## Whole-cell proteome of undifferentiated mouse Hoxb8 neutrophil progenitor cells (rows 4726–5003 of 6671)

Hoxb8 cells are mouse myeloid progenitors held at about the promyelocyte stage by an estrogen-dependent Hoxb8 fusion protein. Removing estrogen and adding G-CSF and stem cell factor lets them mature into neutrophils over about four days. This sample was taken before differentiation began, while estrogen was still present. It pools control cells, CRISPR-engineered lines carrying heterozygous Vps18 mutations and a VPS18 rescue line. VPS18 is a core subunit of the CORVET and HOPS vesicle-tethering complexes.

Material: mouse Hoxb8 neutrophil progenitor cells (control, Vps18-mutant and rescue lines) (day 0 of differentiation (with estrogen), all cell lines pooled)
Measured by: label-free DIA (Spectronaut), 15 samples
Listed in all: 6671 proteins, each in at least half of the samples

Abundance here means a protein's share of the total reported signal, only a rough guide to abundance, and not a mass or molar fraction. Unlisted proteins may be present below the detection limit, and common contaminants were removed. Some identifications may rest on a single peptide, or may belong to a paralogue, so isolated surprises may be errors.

| gene | accession | description | amount (ppm) |
| --- | --- | --- | --- |
| Nsmce1 | Q9D720 | Non-structural maintenance of chromosomes element 1 homolog | 14 |
| Lyl1 | P27792 | Protein lyl-1 | 14 |
| Tmem70 | Q921N7 | Transmembrane protein 70, mitochondrial | 14 |
| Man2c1 | Q91W89 | Alpha-mannosidase 2C1 | 14 |
| Csnk1g2 | Q8BVP5 | Casein kinase I isoform gamma-2 | 14 |
| Mettl7a1 | A0A2R8VK72 | MCG20149, isoform CRA_b | 14 |
| Tor1aip2 | Q8BYU6 | Torsin-1A-interacting protein 2 | 14 |
| Rad1 | Q9QWZ1 | Cell cycle checkpoint protein RAD1 | 14 |
| Lsm2 | O35900 | U6 snRNA-associated Sm-like protein LSm2 | 14 |
| Clk3 | O35492 | Dual specificity protein kinase CLK3 | 14 |
| Mgme1 | Q9CXC3 | Mitochondrial genome maintenance exonuclease 1 | 14 |
| Hip1r | Q9JKY5 | Huntingtin-interacting protein 1-related protein | 14 |
| Tec | Q3U436 | Tyrosine-protein kinase | 14 |
| Rfx1 | P48377 | MHC class II regulatory factor RFX1 | 14 |
| Unc45a | Q99KD5 | Protein unc-45 homolog A | 14 |
| Pigb | Q9JJQ0 | GPI alpha-1,2-mannosyltransferase 3 | 14 |
| Ddb2 | Q99J79 | DNA damage-binding protein 2 | 14 |
| Fbxo21 | Q8VDH1 | F-box only protein 21 | 14 |
| Mier1 | Q5UAK0 | Mesoderm induction early response protein 1 | 14 |
| Appl1 | Q8K3H0 | DCC-interacting protein 13-alpha | 14 |
| Mrpl51 | Q9CPY1 | Large ribosomal subunit protein mL51 | 14 |
| Mphosph6 | Q9D1Q1 | M-phase phosphoprotein 6 | 14 |
| Trim59 | Q922Y2 | Tripartite motif-containing protein 59 | 14 |
| Xdh | Q00519 | Xanthine dehydrogenase/oxidase | 14 |
| Slco4a1 | Q8K078 | Solute carrier organic anion transporter family member 4A1 | 14 |
| Oard1 | Q8R5F3 | ADP-ribose glycohydrolase OARD1 | 14 |
| Morf4l1 | P60762 | Mortality factor 4-like protein 1 | 14 |
| Aen | Q9CZI9 | Apoptosis-enhancing nuclease | 14 |
| Gramd4 | Q8CB44 | GRAM domain-containing protein 4 | 14 |
| Pofut2 | Q8VHI3 | GDP-fucose protein O-fucosyltransferase 2 | 14 |
| Tbc1d2b | Q3U0J8 | TBC1 domain family member 2B | 14 |
| Znf148 | Q61624 | Zinc finger protein 148 | 14 |
| Strn4 | P58404 | Striatin-4 | 14 |
| Cyb5r4 | Q3TDX8 | Cytochrome b5 reductase 4 | 14 |
| Frmd4a | Q8BIE6 | FERM domain-containing protein 4A | 14 |
| Cdc27 | A2A6Q5 | Cell division cycle protein 27 homolog | 14 |
| Nom1 | Q3UFM5 | Nucleolar MIF4G domain-containing protein 1 | 14 |
| Cks2 | P56390 | Cyclin-dependent kinases regulatory subunit 2 | 14 |
| Bag4 | Q8CI61 | BAG family molecular chaperone regulator 4 | 14 |
| Znf574 | Q8BY46 | Zinc finger protein 574 | 14 |
| Gorasp1 | Q91X51 | Golgi reassembly-stacking protein 1 | 14 |
| Arhgap26 | Q6ZQ82 | Rho GTPase-activating protein 26 | 14 |
| Ldb1 | P70662 | LIM domain-binding protein 1 | 14 |
| Tut4 | B2RX14 | Terminal uridylyltransferase 4 | 14 |
| St14 | P56677 | Suppressor of tumorigenicity 14 protein homolog | 14 |
| Npepl1 | Q6NSR8 | Probable aminopeptidase NPEPL1 | 14 |
| Srpk2 | O54781 | SRSF protein kinase 2 | 14 |
| Stat4 | P42228 | Signal transducer and activator of transcription 4 | 14 |
| Sphk2 | Q9JIA7 | Sphingosine kinase 2 | 14 |
| Ttf1 | Q62187 | Transcription termination factor 1 | 13 |
| Paxx | Q8K0Y7 | Protein PAXX | 13 |
| Slc31a1 | Q8K211 | High affinity copper uptake protein 1 | 13 |
| Aar2 | Q9D2V5 | Protein AAR2 homolog | 13 |
| Ormdl2 | Q9CQZ0 | ORM1-like protein 2 | 13 |
| Pex7 | P97865 | Peroxisomal targeting signal 2 receptor | 13 |
| Ap4m1 | Q9JKC7 | AP-4 complex subunit mu-1 | 13 |
| Nherf2 | Q9JHL1 | Na(+)/H(+) exchange regulatory cofactor NHE-RF2 | 13 |
| Ralgps2 | Q9ERD6 | Ras-specific guanine nucleotide-releasing factor RalGPS2 | 13 |
| Bud13 | Q8R149 | BUD13 homolog | 13 |
| Rsrc2 | A2RTL5 | Arginine/serine-rich coiled-coil protein 2 | 13 |
| Atp11b | Q6DFW5 | Phospholipid-transporting ATPase IF | 13 |
| Bcl7a | Q9CXE2 | B-cell CLL/lymphoma 7 protein family member A | 13 |
| Yrdc | Q3U5F4 | Threonylcarbamoyl-AMP synthase | 13 |
| Cdk12 | Q14AX6 | Cyclin-dependent kinase 12 | 13 |
| Zfp871 | G5E905 | RIKEN cDNA 9030612M13 | 13 |
| Etnk1 | Q9D4V0 | Ethanolamine kinase 1 | 13 |
| Elf2 | Q9JHC9 | ETS-related transcription factor Elf-2 | 13 |
| Mib1 | Q80SY4 | E3 ubiquitin-protein ligase MIB1 | 13 |
| Ccdc59 | Q8R2N0 | Thyroid transcription factor 1-associated protein 26 | 13 |
| Mov10 | P23249 | Putative helicase MOV-10 | 13 |
| Nck2 | O55033 | Cytoplasmic protein NCK2 | 13 |
| Rgs10 | Q9CQE5 | Regulator of G-protein signaling 10 | 13 |
| Mpi | Q924M7 | Mannose-6-phosphate isomerase | 13 |
| Kcmf1 | Q80UY2 | E3 ubiquitin-protein ligase KCMF1 | 13 |
| Znhit2 | Q9QY66 | Zinc finger HIT domain-containing protein 2 | 13 |
| Ndufaf6 | A2AIL4 | NADH dehydrogenase (ubiquinone) complex I, assembly factor 6 | 13 |
| Lamtor2 | Q9JHS3 | Ragulator complex protein LAMTOR2 | 13 |
| Naa40 | Q8VE10 | N-alpha-acetyltransferase 40 | 13 |
| Fam91a1 | Q3UVG3 | Protein FAM91A1 | 13 |
| Erlec1 | Q8VEH8 | Endoplasmic reticulum lectin 1 | 13 |
| Ska1 | Q9CPV1 | SKA complex subunit 1 | 13 |
| Polr2m | A0A3B2WBC6 | DNA-directed RNA polymerase II subunit GRINL1A | 13 |
| Man1b1 | A2AJ15 | Endoplasmic reticulum mannosyl-oligosaccharide 1,2-alpha-mannosidase | 13 |
| Pex6 | Q99LC9 | Peroxisomal ATPase PEX6 | 13 |
| Dhx33 | Q80VY9 | ATP-dependent RNA helicase DHX33 | 13 |
| Triap1 | Q9D8Z2 | TP53-regulated inhibitor of apoptosis 1 | 13 |
| Nit1 | Q8VDK1 | Deaminated glutathione amidase | 13 |
| Engase | Q8BX80 | Cytosolic endo-beta-N-acetylglucosaminidase | 13 |
| Rbx1 | P62878 | E3 ubiquitin-protein ligase RBX1 | 13 |
| Ppt2 | O35448 | Lysosomal thioesterase PPT2 | 13 |
| Krit1 | Q6S5J6 | Krev interaction trapped protein 1 | 13 |
| Commd4 | Q9CQ02 | COMM domain-containing protein 4 | 13 |
| Slc37a4 | A0A1L1SUI3 | Solute carrier family 37 (glucose-6-phosphate transporter), member 4 | 13 |
| Mtnd5 | P03921 | NADH-ubiquinone oxidoreductase chain 5 | 13 |
| Slc66a3 | Q8C6U2 | Solute carrier family 66 member 3 | 13 |
| Tmem115 | Q9WUH1 | Transmembrane protein 115 | 13 |
| Adat1 | Q9JHI2 | tRNA-specific adenosine deaminase 1 | 13 |
| Slc25a17 | O70579 | Peroxisomal membrane protein PMP34 | 13 |
| Tcn2 | O88968 | Transcobalamin-2 | 13 |
| Dctn5 | Q9QZB9 | Dynactin subunit 5 | 13 |
| Tefm | Q5SSK3 | Transcription elongation factor, mitochondrial | 13 |
| Washc3 | Q9CR27 | WASH complex subunit 3 | 13 |
| Chst12 | Q99LL3 | Carbohydrate sulfotransferase 12 | 13 |
| Gale | Q8R059 | UDP-glucose 4-epimerase | 13 |
| Brd8 | Q8R3B7 | Bromodomain-containing protein 8 | 13 |
| Rbck1 | Q9WUB0 | RanBP-type and C3HC4-type zinc finger-containing protein 1 | 13 |
| Tab2 | Q99K90 | TGF-beta-activated kinase 1 and MAP3K7-binding protein 2 | 13 |
| Grn | P28798 | Progranulin | 13 |
| Fgd3 | Q3TNB8 | FYVE, RhoGEF and PH domain containing 3, isoform CRA_b | 13 |
| Cnot6l | Q8VEG6 | CCR4-NOT transcription complex subunit 6-like | 13 |
| Prr12 | E9PYL2 | Proline-rich protein 12 | 13 |
| Ramp1 | Q9WTJ5 | Receptor activity-modifying protein 1 | 13 |
| Tubb1 | A2AQ07 | Tubulin beta-1 chain | 13 |
| Nbas | E9Q411 | Neuroblastoma-amplified sequence | 13 |
| Adam15 | O88839 | Disintegrin and metalloproteinase domain-containing protein 15 | 13 |
| Trim32 | Q8CH72 | E3 ubiquitin-protein ligase TRIM32 | 13 |
| Ncoa2 | Q61026 | Nuclear receptor coactivator 2 | 13 |
| Lin37 | Q9D8N6 | Protein lin-37 homolog | 13 |
| Haus2 | Q9CQS9 | HAUS augmin-like complex subunit 2 | 13 |
| Rassf5 | Q5EBH1 | Ras association domain-containing protein 5 | 13 |
| Abhd17a | Q99JW1 | Alpha/beta hydrolase domain-containing protein 17A | 13 |
| Arl2bp | Q9D385 | ADP-ribosylation factor-like protein 2-binding protein | 13 |
| B3GNT2 | Q9Z222 | N-acetyllactosaminide beta-1,3-N-acetylglucosaminyltransferase 2 | 13 |
| Comp | Q9R0G6 | Cartilage oligomeric matrix protein | 13 |
| Cxxc1 | Q9CWW7 | CXXC-type zinc finger protein 1 | 13 |
| Kdm5a | Q3UXZ9 | Lysine-specific demethylase 5A | 13 |
| Ercc1 | P07903 | DNA excision repair protein ERCC-1 | 13 |
| Bcas3 | Q8CCN5 | BCAS3 microtubule associated cell migration factor | 13 |
| Smyd2 | Q8R5A0 | N-lysine methyltransferase SMYD2 | 13 |
| Trub1 | Q8C0D0 | Pseudouridylate synthase TRUB1 | 13 |
| Bsdc1 | Q80Y55 | BSD domain-containing protein 1 | 13 |
| Hmces | Q8R1M0 | Abasic site processing protein HMCES | 13 |
| Srsf5 | O35326 | Serine/arginine-rich splicing factor 5 | 13 |
| Pde4a | O89084 | 3',5'-cyclic-AMP phosphodiesterase 4A | 13 |
| Ska3 | Q8C263 | SKA complex subunit 3 | 13 |
| Mob4 | Q6PEB6 | MOB-like protein phocein | 13 |
| Vps50 | Q8CI71 | Syndetin | 13 |
| Ifih1 | Q8R5F7 | Interferon-induced helicase C domain-containing protein 1 | 13 |
| Gsdme | Q9Z2D3 | Gasdermin-E | 13 |
| Nudt14 | Q9D142 | Uridine diphosphate glucose pyrophosphatase NUDT14 | 13 |
| Specc1 | Q5SXY1 | Cytospin-B | 13 |
| Cd2ap | Q9JLQ0 | CD2-associated protein | 13 |
| Baiap2 | Q8BKX1 | BAR/IMD domain-containing adapter protein 2 | 13 |
| Haus4 | Q8BFT2 | HAUS augmin-like complex subunit 4 | 13 |
| Galt | Q03249 | Galactose-1-phosphate uridylyltransferase | 13 |
| Iqsec1 | Q8R0S2 | IQ motif and SEC7 domain-containing protein 1 | 13 |
| Dock5 | B2RY04 | Dedicator of cytokinesis protein 5 | 13 |
| Pip4p1 | Q3TWL2 | Type 1 phosphatidylinositol 4,5-bisphosphate 4-phosphatase | 13 |
| Fgr | P14234 | Tyrosine-protein kinase Fgr | 13 |
| Trerf1 | Q8BXJ2 | Transcriptional-regulating factor 1 | 13 |
| Pelo | Q80X73 | Protein pelota homolog | 13 |
| Ddx55 | Q6ZPL9 | ATP-dependent RNA helicase DDX55 | 13 |
| Rabggtb | P53612 | Geranylgeranyl transferase type-2 subunit beta | 13 |
| Heatr6 | Q6P1G0 | HEAT repeat-containing protein 6 | 13 |
| Rsbn1 | Q80T69 | Lysine-specific demethylase 9 | 13 |
| Taf4 | A0A2I3BPN6 | TATA-box-binding protein-associated factor 4 | 13 |
| Matk | P41242 | Megakaryocyte-associated tyrosine-protein kinase | 13 |
| Q3U6N9 | Q3U6N9 | UPF0488 protein C8orf33 homolog | 13 |
| Znf800 | Q0VEE6 | Zinc finger protein 800 | 13 |
| Fchsd2 | Q3USJ8 | F-BAR and double SH3 domains protein 2 | 13 |
| Pias1 | O88907 | E3 SUMO-protein ligase PIAS1 | 13 |
| Kdm2a | P59997 | Lysine-specific demethylase 2A | 13 |
| Pnpla7 | A2AJ88 | Patatin-like phospholipase domain-containing protein 7 | 13 |
| Osbpl11 | Q8CI95 | Oxysterol-binding protein-related protein 11 | 13 |
| 1700017B05Rik | Q3TEI4 | Uncharacterized protein C15orf39 homolog | 13 |
| Atg2a | Q6P4T0 | Autophagy-related protein 2 homolog A | 13 |
| Gatb | Q99JT1 | Glutamyl-tRNA(Gln) amidotransferase subunit B, mitochondrial | 13 |
| Tfap4 | Q9JIZ5 | Activator protein 4 | 13 |
| Wars2 | Q9CYK1 | Tryptophan--tRNA ligase, mitochondrial | 13 |
| Ears2 | Q9CXJ1 | Nondiscriminating glutamyl-tRNA synthetase EARS2, mitochondrial | 13 |
| Homer3 | Q99JP6 | Homer protein homolog 3 | 13 |
| Dennd4c | A6H8H2 | DENN domain-containing protein 4C | 13 |
| Mrgbp | Q9DAT2 | MRG/MORF4L-binding protein | 13 |
| Bloc1s4 | Q8VED2 | Biogenesis of lysosome-related organelles complex 1 subunit 4 | 13 |
| Sdc1 | P18828 | Syndecan-1 | 13 |
| Ccdc6 | D3YZP9 | Coiled-coil domain-containing protein 6 | 13 |
| Cask | O70589 | Peripheral plasma membrane protein CASK | 13 |
| Chid1 | Q922Q9 | Chitinase domain-containing protein 1 | 13 |
| Mthfsd | Q3URQ7 | Methenyltetrahydrofolate synthase domain-containing protein | 13 |
| Sde2 | Q8K1J5 | Splicing regulator SDE2 | 13 |
| Gtf2h3 | Q8VD76 | General transcription factor IIH subunit 3 | 13 |
| Fbxl20 | Q9CZV8 | F-box/LRR-repeat protein 20 | 13 |
| Chuk | Q60680 | Inhibitor of nuclear factor kappa-B kinase subunit alpha | 13 |
| Prkag3 | Q8BGM7 | 5'-AMP-activated protein kinase subunit gamma-3 | 13 |
| Pcp4l1 | Q6W8Q3 | Purkinje cell protein 4-like protein 1 | 13 |
| Zfp869 | Q9DC47 | Zinc finger protein 869 | 13 |
| Bnip2 | O54940 | BCL2/adenovirus E1B 19 kDa protein-interacting protein 2 | 13 |
| Nudt4 | Q8R2U6 | Diphosphoinositol polyphosphate phosphohydrolase 2 | 12 |
| Dag1 | Q62165 | Dystroglycan 1 | 12 |
| Cox6a1 | P43024 | Cytochrome c oxidase subunit 6A1, mitochondrial | 12 |
| Thg1l | Q9CY52 | Probable tRNA(His) guanylyltransferase | 12 |
| Uri1 | Q3TLD5 | Unconventional prefoldin RPB5 interactor | 12 |
| Aim2 | Q91VJ1 | Interferon-inducible protein AIM2 | 12 |
| Nedd1 | P33215 | Protein NEDD1 | 12 |
| Deptor | Q570Y9 | DEP domain-containing mTOR-interacting protein | 12 |
| Plxna1 | P70206 | Plexin-A1 | 12 |
| Synj1 | Q8CHC4 | Synaptojanin-1 | 12 |
| Pcif1 | P59114 | mRNA (2'-O-methyladenosine-N(6)-)-methyltransferase | 12 |
| Slc25a31 | Q3V132 | ADP/ATP translocase 4 | 12 |
| Gosr2 | O35166 | Golgi SNAP receptor complex member 2 | 12 |
| Klc2 | O88448 | Kinesin light chain 2 | 12 |
| Trim41 | Q5NCC3 | E3 ubiquitin-protein ligase TRIM41 | 12 |
| Fbxl8 | Q8CIG9 | F-box/LRR-repeat protein 8 | 12 |
| Nsun6 | Q7TS68 | tRNA (cytosine(72)-C(5))-methyltransferase NSUN6 | 12 |
| Fdx2 | Q9CPW2 | Ferredoxin-2, mitochondrial | 12 |
| Iqgap3 | F8VQ29 | IQ motif-containing GTPase-activating protein 3 | 12 |
| Tor1b | Q9ER41 | Torsin-1B | 12 |
| Stfa3 | P35173 | Stefin-3 | 12 |
| Tesc | Q9JKL5 | Calcineurin B homologous protein 3 | 12 |
| Snap47 | Q8R570 | Synaptosomal-associated protein 47 | 12 |
| Pold3 | Q9EQ28 | DNA polymerase delta subunit 3 | 12 |
| Polr3h | Q9D2C6 | DNA-directed RNA polymerase III subunit RPC8 | 12 |
| Nin | Q61043 | Ninein | 12 |
| Znf511 | Q6P0X2 | Zinc finger protein 511 | 12 |
| Lonp2 | Q9DBN5 | Lon protease homolog 2, peroxisomal | 12 |
| Gzf1 | Q4VBD9 | GDNF-inducible zinc finger protein 1 | 12 |
| Znf428 | Q8C1M2 | Zinc finger protein 428 | 12 |
| Sirt3 | Q8R104 | NAD-dependent protein deacetylase sirtuin-3 | 12 |
| Slc16a3 | P57787 | Monocarboxylate transporter 4 | 12 |
| Dgcr8 | Q9EQM6 | Microprocessor complex subunit DGCR8 | 12 |
| Ckap2l | Q7TS74 | Cytoskeleton-associated protein 2-like | 12 |
| Ptpn9 | O35239 | Tyrosine-protein phosphatase non-receptor type 9 | 12 |
| Adissp | Q9D1K7 | Adipose-secreted signaling protein | 12 |
| Pde4d | Q01063 | 3',5'-cyclic-AMP phosphodiesterase 4D | 12 |
| Ralgapb | Q8BQZ4 | Ral GTPase-activating protein subunit beta | 12 |
| Slc33a1 | Q99J27 | Acetyl-coenzyme A transporter 1 | 12 |
| Pdpr | Q7TSQ8 | Pyruvate dehydrogenase phosphatase regulatory subunit, mitochondrial | 12 |
| Pros1 | Q08761 | Vitamin K-dependent protein S | 12 |
| Kdm3a | Q6PCM1 | Lysine-specific demethylase 3A | 12 |
| Malt1 | Q2TBA3 | Mucosa-associated lymphoid tissue lymphoma translocation protein 1 homolog | 12 |
| Dync2h1 | Q45VK7 | Cytoplasmic dynein 2 heavy chain 1 | 12 |
| Bag3 | Q9JLV1 | BAG family molecular chaperone regulator 3 | 12 |
| Alg9 | Q8VDI9 | Alpha-1,2-mannosyltransferase ALG9 | 12 |
| Plod1 | Q9R0E2 | Procollagen-lysine,2-oxoglutarate 5-dioxygenase 1 | 12 |
| Atg5 | Q99J83 | Autophagy protein 5 | 12 |
| Capn7 | Q9R1S8 | Calpain-7 | 12 |
| Mis18bp1 | Q80WQ8 | Mis18-binding protein 1 | 12 |
| Pdss1 | Q33DR2 | All trans-polyprenyl-diphosphate synthase PDSS1 | 12 |
| Mrpl52 | Q9D0Y8 | Large ribosomal subunit protein mL52 | 12 |
| Fancl | Q9CR14 | E3 ubiquitin-protein ligase FANCL | 12 |
| Ggta1 | P23336 | N-acetyllactosaminide alpha-1,3-galactosyltransferase | 12 |
| Bin3 | Q9JI08 | Bridging integrator 3 | 12 |
| Nedd4l | Q8CFI0 | E3 ubiquitin-protein ligase NEDD4-like | 12 |
| Dtnbp1 | Q91WZ8 | Dysbindin | 12 |
| Abhd4 | Q8VD66 | (Lyso)-N-acylphosphatidylethanolamine lipase | 12 |
| Usp36 | B1AQJ2 | Ubiquitin carboxyl-terminal hydrolase 36 | 12 |
| Eif2ak3 | Q9Z2B5 | Eukaryotic translation initiation factor 2-alpha kinase 3 | 12 |
| Hectd4 | E9Q2E4 | HECT domain E3 ubiquitin protein ligase 4 | 12 |
| Rps6kb1 | Q8BSK8 | Ribosomal protein S6 kinase beta-1 | 12 |
| Gpr107 | Q8BUV8 | Protein GPR107 | 12 |
| Scaf1 | Q5U4C3 | Splicing factor, arginine/serine-rich 19 | 12 |
| Sccpdh | Q8R127 | Saccharopine dehydrogenase-like oxidoreductase | 12 |
| Selenos | Q9BCZ4 | Selenoprotein S | 12 |
| Sppl2b | Q3TD49 | Signal peptide peptidase-like 2B | 12 |
| Znf516 | Q7TSH3 | Zinc finger protein 516 | 12 |
| Zc3h7b | F8VPP8 | Zinc finger CCCH type-containing 7B | 12 |
| Stx18 | Q8VDS8 | Syntaxin-18 | 12 |
| Mast3 | Q3U214 | Microtubule-associated serine/threonine-protein kinase 3 | 12 |
| Tnrc6b | Q8BKI2 | Trinucleotide repeat-containing gene 6B protein | 12 |
| Kif23 | E9Q5G3 | Kinesin-like protein KIF23 | 12 |
| Micu1 | Q8VCX5 | Calcium uptake protein 1, mitochondrial | 12 |
| Haus1 | Q8BHX1 | HAUS augmin-like complex subunit 1 | 12 |
| Gm16286 | Q9CQX6 | MCG141091, isoform CRA_a | 12 |
| Myo7a | P97479 | Unconventional myosin-VIIa | 12 |
| Smad3 | Q8BUN5 | Mothers against decapentaplegic homolog 3 | 12 |
| Ablim1 | Q8K4G5 | Actin-binding LIM protein 1 | 12 |
| Ctu1 | Q99J10 | Cytoplasmic tRNA 2-thiolation protein 1 | 12 |
| Fig4 | Q91WF7 | Polyphosphoinositide phosphatase | 12 |
| Guf1 | Q8C3X4 | Translation factor Guf1, mitochondrial | 12 |
| Tapt1 | Q4VBD2 | Transmembrane anterior posterior transformation protein 1 | 12 |
| Nsmce2 | Q91VT1 | E3 SUMO-protein ligase NSE2 | 12 |
| Ydjc | Q14BV6 | Carbohydrate deacetylase | 12 |
| Ltv1 | Q6NSQ7 | Protein LTV1 homolog | 12 |
| Olfr1293-ps | A0A1L1SVB5 | Olfactory receptor | 12 |
| Parp9 | Q8CAS9 | Protein mono-ADP-ribosyltransferase PARP9 | 12 |
| Naip2 | Q9QUK4 | Baculoviral IAP repeat-containing protein 1b | 12 |
| Mios | Q8VE19 | GATOR2 complex protein MIOS | 12 |
| Aamdc | Q8R0P4 | Mth938 domain-containing protein | 12 |